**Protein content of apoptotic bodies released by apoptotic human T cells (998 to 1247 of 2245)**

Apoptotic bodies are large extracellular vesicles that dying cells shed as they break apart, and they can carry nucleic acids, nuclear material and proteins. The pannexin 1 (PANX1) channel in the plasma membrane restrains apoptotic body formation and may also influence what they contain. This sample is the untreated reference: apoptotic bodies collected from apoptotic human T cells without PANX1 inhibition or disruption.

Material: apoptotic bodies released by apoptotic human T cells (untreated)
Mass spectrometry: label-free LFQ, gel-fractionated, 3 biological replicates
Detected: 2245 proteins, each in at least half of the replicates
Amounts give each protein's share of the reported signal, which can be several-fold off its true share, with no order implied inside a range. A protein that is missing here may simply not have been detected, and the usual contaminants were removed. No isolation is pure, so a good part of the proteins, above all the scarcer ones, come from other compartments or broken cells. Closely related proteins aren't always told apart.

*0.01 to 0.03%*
symbol	name	known location
ABCB10	ATP-binding cassette sub-family B member 10, mitochondrial	mitochondrion
ABHD14B	Putative protein-lysine deacylase ABHD14B	cytoplasm and nucleus
ACADM	Medium-chain specific acyl-CoA dehydrogenase, mitochondrial	mitochondrion
ACADVL	Very long-chain specific acyl-CoA dehydrogenase, mitochondrial	mitochondrion
ACO1	Cytoplasmic aconitate hydratase	cytoplasm and cytosol
ALDH5A1	Succinate-semialdehyde dehydrogenase, mitochondrial	mitochondrion
ANP32E	Acidic leucine-rich nuclear phosphoprotein 32 family member E	cytoplasm and nucleus
ANXA4	Annexin A4	zymogen granule membrane
AP1G1	AP-1 complex subunit gamma-1	Golgi and cytoplasmic vesicle
ARPC5L	Actin-related protein 2/3 complex subunit 5-like protein	cytoplasm and cytoskeleton
ATP2A2	Sarcoplasmic/endoplasmic reticulum calcium ATPase 2	endoplasmic reticulum and sarcoplasmic reticulum membrane
ATP6V1B2	V-type proton ATPase subunit B, brain isoform	apical cell membrane and melanosome
ATXN10	Ataxin-10	cytoplasm and perinuclear region
BAG2	BAG family molecular chaperone regulator 2	
BANF1	Barrier-to-autointegration factor	nucleus and chromosome
BCAT1	Branched-chain-amino-acid aminotransferase, cytosolic	cytoplasm
BDH2	Dehydrogenase/reductase SDR family member 6	cytoplasm
BLVRA	Biliverdin reductase A	cytoplasm and cytosol
BLVRB	Flavin reductase (NADPH)	cytoplasm
BPNT1	3'(2'),5'-bisphosphate nucleotidase 1	
BUB3	Mitotic checkpoint protein BUB3	nucleus and chromosome
CAT	Catalase	peroxisome
CCDC25	Coiled-coil domain-containing protein 25	cell membrane and endomembrane system
CD247	T-cell surface glycoprotein CD3 zeta chain	cell membrane
CLUH	Clustered mitochondria protein homolog	cytoplasm and cytoplasmic granule
COPE	Coatomer subunit epsilon	cytoplasm and Golgi
COPS2	COP9 signalosome complex subunit 2	cytoplasm and nucleus
COPS6	COP9 signalosome complex subunit 6	nucleus and cytoplasm
COPS7B	COP9 signalosome complex subunit 7b	cytoplasm and nucleus
COX6A1	Cytochrome c oxidase subunit 6A1, mitochondrial	mitochondrion
CSNK2A1/CSNK2A3	Casein kinase II subunit alpha	nucleus
CZIB	CXXC motif containing zinc binding protein	
DAZAP1	DAZ-associated protein 1	cytoplasm and nucleus
DBI	Acyl-CoA-binding protein	endoplasmic reticulum and Golgi
DCK	Deoxycytidine kinase	nucleus
DDX1	ATP-dependent RNA helicase DDX1	nucleus and cytoplasm
DDX17	Probable ATP-dependent RNA helicase DDX17	nucleus and nucleolus
DDX19A/DDX19B	ATP-dependent RNA helicase DDX19A	cytoplasm and nucleus
DDX6	Probable ATP-dependent RNA helicase DDX6	cytoplasm and p-body
DERL1	Derlin-1	endoplasmic reticulum
DHFR	Dihydrofolate reductase	mitochondrion and cytoplasm
DHX15	ATP-dependent RNA helicase DHX15	nucleus and nucleolus
DLST	Dihydrolipoyllysine-residue succinyltransferase component of 2-oxoglutarate dehydrogenase complex, mitochondrial	mitochondrion and nucleus
DNAJA2	DnaJ homolog subfamily A member 2	membrane
DNAJC5	DnaJ homolog subfamily C member 5	cytoplasm and cytosol
DNAJC9	DnaJ homolog subfamily C member 9	nucleus and cytoplasm
DRG1	Developmentally-regulated GTP-binding protein 1	nucleus and cytoplasm
DYNC1I2	Cytoplasmic dynein 1 intermediate chain 2	cytoplasm and cytoskeleton
DYNLL2	Dynein light chain 2, cytoplasmic	cytoplasm and cytoskeleton
EFHD2	EF-hand domain-containing protein D2	membrane raft
EIF4A2	Eukaryotic initiation factor 4A-II	
EMC1	ER membrane protein complex subunit 1	endoplasmic reticulum
ERAP1	Endoplasmic reticulum aminopeptidase 1	endoplasmic reticulum
ERGIC1	Endoplasmic reticulum-Golgi intermediate compartment protein 1	endoplasmic reticulum and Golgi
ERO1A	ERO1-like protein alpha	endoplasmic reticulum and Golgi
ESYT1	Extended synaptotagmin-1	endoplasmic reticulum and cell membrane
ESYT2	Extended synaptotagmin-2	cell membrane and endoplasmic reticulum
ETFA	Electron transfer flavoprotein subunit alpha, mitochondrial	mitochondrion
ETFB	Electron transfer flavoprotein subunit beta	mitochondrion
FAH	Fumarylacetoacetase	
FKBP2	Peptidyl-prolyl cis-trans isomerase FKBP2	endoplasmic reticulum
FYB1	FYN-binding protein 1	cytoplasm and nucleus
G3BP2	Ras GTPase-activating protein-binding protein 2	cytoplasm and stress granule
GALNT2	Polypeptide N-acetylgalactosaminyltransferase 2	Golgi and secreted
GBP1	Guanylate-binding protein 1	cytoplasmic vesicle membrane and Golgi
GCN1	Stalled ribosome sensor GCN1	cytoplasm
GDI1	Rab GDP dissociation inhibitor alpha	cytoplasm and Golgi
GGCT	Gamma-glutamylcyclotransferase	
GLRX	Glutaredoxin-1	cytoplasm
GLUL	Glutamine synthetase	cytoplasm and cytosol
GMFB	Glia maturation factor beta	
GMPS	GMP synthase [glutamine-hydrolyzing]	cytoplasm and cytosol
GNPDA1	Glucosamine-6-phosphate deaminase 1	cytoplasm
GRSF1	G-rich sequence factor 1	mitochondrion and cytoplasm
GSTK1	Glutathione S-transferase kappa 1	peroxisome
GUK1	Guanylate kinase	photoreceptor inner segment and cytoplasm
HACD3	Very-long-chain (3R)-3-hydroxyacyl-CoA dehydratase 3	endoplasmic reticulum
HAT1	Histone acetyltransferase type B catalytic subunit	nucleus and mitochondrion
HDAC1	Histone deacetylase 1	nucleus
HDDC2	5'-deoxynucleotidase HDDC2	
HDGF	Hepatoma-derived growth factor	nucleus and cytoplasm
HIBCH	3-hydroxyisobutyryl-CoA hydrolase, mitochondrial	mitochondrion
HMGCS1	Hydroxymethylglutaryl-CoA synthase, cytoplasmic	cytoplasm
HSPBP1	Hsp70-binding protein 1	
IDE	Insulin-degrading enzyme	cytoplasm and cytosol
IQGAP2	Ras GTPase-activating-like protein IQGAP2	
ITPA	Inosine triphosphate pyrophosphatase	cytoplasm
KCNAB2	Voltage-gated potassium channel subunit beta-2	cytoplasm and membrane
LAMTOR3	Ragulator complex protein LAMTOR3	late endosome membrane
LARP1	La-related protein 1	cytoplasm and cytoplasmic granule
LETM1	Mitochondrial proton/calcium exchanger protein	mitochondrion
LGALS9	Galectin-9	cytoplasm and nucleus
LMAN1	Protein ERGIC-53	endoplasmic reticulum and Golgi
LMNB2	Lamin-B2	nucleus
LONP1	Lon protease homolog, mitochondrial	mitochondrion
LRRC59	Leucine-rich repeat-containing protein 59	microsome membrane and endoplasmic reticulum
LSM4	U6 snRNA-associated Sm-like protein LSm4	nucleus
LSS	Lanosterol synthase	endoplasmic reticulum
LYPLA2	Acyl-protein thioesterase 2	cytoplasm
METAP1	Methionine aminopeptidase 1	cytoplasm
MOV10	Helicase MOV-10	cytoplasm and p-body
MPC2	Mitochondrial pyruvate carrier 2	mitochondrion
MPDU1	Mannose-P-dolichol utilization defect 1 protein	membrane
MRPL12	Large ribosomal subunit protein bL12m	mitochondrion
MRPS16	Small ribosomal subunit protein bS16m	mitochondrion
MRPS26	Small ribosomal subunit protein mS26	mitochondrion
MYADM	Myeloid-associated differentiation marker	membrane
MYG1	MYG1 exonuclease	nucleus and nucleoplasm
MYO1G	Unconventional myosin-Ig	cell membrane and cell projection
NAMPT	Nicotinamide phosphoribosyltransferase	nucleus and cytoplasm
NCBP2	Nuclear cap-binding protein subunit 2	nucleus and cytoplasm
NCKAP1L	Nck-associated protein 1-like	cell membrane and cytoplasm
NCSTN	Nicastrin	membrane and cytoplasmic vesicle membrane
NDUFA4	Cytochrome c oxidase subunit NDUFA4	mitochondrion
NDUFB9	NADH dehydrogenase [ubiquinone] 1 beta subcomplex subunit 9	mitochondrion
NONO	Non-POU domain-containing octamer-binding protein	nucleus and nucleolus
NPEPPS	Puromycin-sensitive aminopeptidase	cytoplasm and cytosol
NRDC	Nardilysin	mitochondrion and cell projection
NTPCR	Cancer-related nucleoside-triphosphatase	
NUCB2	Nucleobindin-2	Golgi and membrane
OXSR1	Serine/threonine-protein kinase OSR1	cytoplasm
PCNP	PEST proteolytic signal-containing nuclear protein	nucleus
PDHA1	Pyruvate dehydrogenase E1 component subunit alpha, somatic form, mitochondrial	mitochondrion
PEPD	Xaa-Pro dipeptidase	
PGRMC2	Membrane-associated progesterone receptor component 2	membrane and nucleus
PLCG1	1-phosphatidylinositol 4,5-bisphosphate phosphodiesterase gamma-1	cell projection and lamellipodium
PPAT	Amidophosphoribosyltransferase	
PPIL1	Peptidyl-prolyl cis-trans isomerase-like 1	nucleus
PPP1R12A	Protein phosphatase 1 regulatory subunit 12A	cytoplasm and cytoskeleton
PPP2R1B	Serine/threonine-protein phosphatase 2A 65 kDa regulatory subunit A beta isoform	
PPP5C	Serine/threonine-protein phosphatase 5	nucleus and cytoplasm
PRDX4	Peroxiredoxin-4	cytoplasm and endoplasmic reticulum
PRPF19	Pre-mRNA-processing factor 19	nucleus and nucleoplasm
PRPSAP2	Phosphoribosyl pyrophosphate synthase-associated protein 2	
PSMC3	26S proteasome regulatory subunit 6A	cytoplasm and nucleus
PSMD5	26S proteasome non-ATPase regulatory subunit 5	
RAB18	Ras-related protein Rab-18	endoplasmic reticulum and Golgi
RAB21	Ras-related protein Rab-21	endoplasmic reticulum and Golgi
RAE1	mRNA export factor RAE1	cytoplasm and nucleus
RER1	Protein RER1	Golgi
RMDN1	Regulator of microtubule dynamics protein 1	cytoplasm and cytoskeleton
RNASEH2A	Ribonuclease H2 subunit A	nucleus
ROCK1	Rho-associated protein kinase 1	cytoplasm and cytoskeleton
RRAS2	Ras-related protein R-Ras2	cell membrane and Golgi
RRM2	Ribonucleoside-diphosphate reductase subunit M2	cytoplasm and nucleus
RTRAF	RNA transcription, translation and transport factor protein	nucleus and cytoplasm
RUVBL2	RuvB-like 2	nucleus and nucleoplasm
SASH3	SAM and SH3 domain-containing protein 3	
SCAMP3	Secretory carrier-associated membrane protein 3	membrane
SCO1	Protein SCO1 homolog, mitochondrial	mitochondrion
SEC61A1/SEC61A2	Protein transport protein Sec61 subunit alpha isoform 1	endoplasmic reticulum
SERPINB8	Serpin B8	cytoplasm
SF3A1	Splicing factor 3A subunit 1	nucleus
SF3A2	Splicing factor 3A subunit 2	nucleus
SF3B2	Splicing factor 3B subunit 2	nucleus
SH2D1A	SH2 domain-containing protein 1A	cytoplasm
SH3KBP1	SH3 domain-containing kinase-binding protein 1	cytoplasm and cytoskeleton
SLC25A10	Mitochondrial dicarboxylate carrier	mitochondrion
SLC7A1	High affinity cationic amino acid transporter 1	cell membrane
SLK	STE20-like serine/threonine-protein kinase	cytoplasm
SMAP	Small acidic protein	
SMC4	Structural maintenance of chromosomes protein 4	nucleus and cytoplasm
SMS	Spermine synthase	
SNRNP70	U1 small nuclear ribonucleoprotein 70 kDa	nucleus and nucleoplasm
SNRPA1	U2 small nuclear ribonucleoprotein A'	nucleus
SRSF2	Serine/arginine-rich splicing factor 2	nucleus and nucleoplasm
SSR1	Translocon-associated protein subunit alpha	endoplasmic reticulum
STT3B	Dolichyl-diphosphooligosaccharide--protein glycosyltransferase subunit STT3B	endoplasmic reticulum
SUCLA2	Succinate--CoA ligase [ADP-forming] subunit beta, mitochondrial	mitochondrion
SUCLG1	Succinate--CoA ligase [ADP/GDP-forming] subunit alpha, mitochondrial	mitochondrion
SUCLG2	Succinate--CoA ligase [GDP-forming] subunit beta, mitochondrial	mitochondrion
SYPL1	Synaptophysin-like protein 1	cytoplasmic vesicle membrane and melanosome
TARDBP	TAR DNA-binding protein 43	nucleus and cytoplasm
THY1	Thy-1 membrane glycoprotein	cell membrane
TIA1	Cytotoxic granule associated RNA binding protein TIA1	nucleus and cytoplasm
TM9SF4	Transmembrane 9 superfamily member 4	membrane and Golgi
TMED5	Transmembrane emp24 domain-containing protein 5	endoplasmic reticulum and Golgi
TMED7	Transmembrane emp24 domain-containing protein 7	endoplasmic reticulum and Golgi
TMOD3	Tropomodulin-3	cytoplasm and cytoskeleton
TPR	Nucleoprotein TPR	nucleus and nuclear pore complex
TRAPPC3	Trafficking protein particle complex subunit 3	Golgi and endoplasmic reticulum
TRMT112	Multifunctional methyltransferase subunit TRM112-like protein	nucleus and nucleoplasm
TTC9C	Tetratricopeptide repeat protein 9C	
TTLL12	Tubulin--tyrosine ligase-like protein 12	cytoplasm and midbody
TUBG1/TUBG2	Tubulin gamma-1 chain	cytoplasm and cytoskeleton
TUFM	Elongation factor Tu, mitochondrial	mitochondrion
TWF2	Twinfilin-2	cytoplasm and cytoskeleton
U2AF2	Splicing factor U2AF 65 kDa subunit	nucleus
UBA6	Ubiquitin-like modifier-activating enzyme 6	
UBE2M	NEDD8-conjugating enzyme Ubc12	
UCHL5	Ubiquitin carboxyl-terminal hydrolase isozyme L5	cytoplasm and nucleus
USP5	Ubiquitin carboxyl-terminal hydrolase 5	cytoplasm and stress granule
VPS25	Vacuolar protein-sorting-associated protein 25	cytoplasm and endosome membrane
XPO5	Exportin-5	nucleus and cytoplasm
YBX3	Y-box-binding protein 3	cytoplasm and nucleus
ZNRD2	Protein ZNRD2	cytoplasm

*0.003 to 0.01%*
gene	protein	known location
ABHD10	Palmitoyl-protein thioesterase ABHD10, mitochondrial	mitochondrion
ACOX1	Peroxisomal acyl-coenzyme A oxidase 1	peroxisome
ATL3	Atlastin-3	endoplasmic reticulum
ATP6V1C1	V-type proton ATPase subunit C 1	cytoplasmic vesicle and secretory vesicle
CD5	T-cell surface glycoprotein CD5	cell membrane
CNOT1	CCR4-NOT transcription complex subunit 1	cytoplasm and p-body
DLAT	Dihydrolipoyllysine-residue acetyltransferase component of pyruvate dehydrogenase complex, mitochondrial	mitochondrion
DTD1	D-aminoacyl-tRNA deacylase 1	nucleus and cytoplasm
EWSR1	RNA-binding protein EWS	nucleus and cytoplasm
FLII	Protein flightless-1 homolog	nucleus and cytoplasm
FNBP1	Formin-binding protein 1	cytoplasm and cytoskeleton
GET3	ATPase GET3	cytoplasm and endoplasmic reticulum
GMPR2	GMP reductase 2	
HSD17B4	Peroxisomal multifunctional enzyme type 2	peroxisome
IFI35	Interferon-induced 35 kDa protein	cytoplasm and nucleus
ITGAL	Integrin alpha-L	cell membrane
KTN1	Kinectin	endoplasmic reticulum
LTA4H	Leukotriene A-4 hydrolase	cytoplasm
LYPLA1	Acyl-protein thioesterase 1	cytoplasm and cell membrane
MAPK14	Mitogen-activated protein kinase 14	cytoplasm and nucleus
MOGS	Mannosyl-oligosaccharide glucosidase	endoplasmic reticulum
MRPS23	Small ribosomal subunit protein mS23	mitochondrion
MRRF	Ribosome-recycling factor, mitochondrial	mitochondrion
MTA2	Metastasis-associated protein MTA2	nucleus
MTCH1	Mitochondrial carrier homolog 1	mitochondrion
NDUFV2	NADH dehydrogenase [ubiquinone] flavoprotein 2, mitochondrial	mitochondrion
NIPSNAP2	Protein NipSnap homolog 2	mitochondrion
NTMT1	N-terminal Xaa-Pro-Lys N-methyltransferase 1	nucleus
PACSIN2	Protein kinase C and casein kinase substrate in neurons protein 2	cytoplasm and cytoskeleton
PFDN6	Prefoldin subunit 6	
PITHD1	PITH domain-containing protein 1	cytoplasm
PITPNA	Phosphatidylinositol transfer protein alpha isoform	cytoplasm and nucleus
PMPCA	Mitochondrial-processing peptidase subunit alpha	mitochondrion
PPID	Peptidyl-prolyl cis-trans isomerase D	cytoplasm and nucleus
PPME1	Protein phosphatase methylesterase 1	
PRKAR2A	cAMP-dependent protein kinase type II-alpha regulatory subunit	cytoplasm and cell membrane
PYGB	Glycogen phosphorylase, brain form	
RAD23B	UV excision repair protein RAD23 homolog B	nucleus and cytoplasm
SACM1L	Phosphatidylinositol-3-phosphatase SAC1	endoplasmic reticulum and Golgi
SCAMP1	Secretory carrier-associated membrane protein 1	Golgi and recycling endosome membrane
SDF2L1	Stromal cell-derived factor 2-like protein 1	endoplasmic reticulum
SFXN3	Sideroflexin-3	mitochondrion
SIT1	Signaling threshold-regulating transmembrane adapter 1	cell membrane
SLC25A24	Mitochondrial adenyl nucleotide antiporter SLC25A24	mitochondrion
SLC43A3	Equilibrative nucleobase transporter 1	basolateral cell membrane
SNRPB2	U2 small nuclear ribonucleoprotein B''	nucleus
SQOR	Sulfide:quinone oxidoreductase, mitochondrial	mitochondrion
TMEM256	Transmembrane protein 256	membrane
TOR1AIP1	Torsin-1A-interacting protein 1	nucleus
TRAM1	Translocating chain-associated membrane protein 1	endoplasmic reticulum
UFD1	Ubiquitin recognition factor in ER-associated degradation protein 1	nucleus and cytoplasm
USP9X	Ubiquitin carboxyl-terminal hydrolase 9X	cytoplasm and cytosol
VPS4B	Vacuolar protein sorting-associated protein 4B	late endosome membrane
VTI1A	Vesicle transport through interaction with t-SNAREs homolog 1A	cytoplasmic vesicle and Golgi